## NEDD8-activating enzyme E1 regulatory subunit (nae1) in Danio rerio [Q7SXP2]

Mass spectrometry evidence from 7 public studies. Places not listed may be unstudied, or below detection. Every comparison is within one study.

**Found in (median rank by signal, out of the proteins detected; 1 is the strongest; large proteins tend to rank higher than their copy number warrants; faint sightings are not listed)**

- larval trunk | rank 1100 of 5700 (1 study)
- ventricle | rank 1600 of 5000 (1 study)
- eye | rank 1200 of 2700 (1 study)
- atrium | rank 1900 of 5300 (1 study)
- larva | rank 2100 of 6000 (1 study)
- liver | rank 2400 of 5200 (1 study)
- embryo | rank 3600 of 7700 (1 study)
- PAC2 cells | rank 3800 of 6400 (1 study)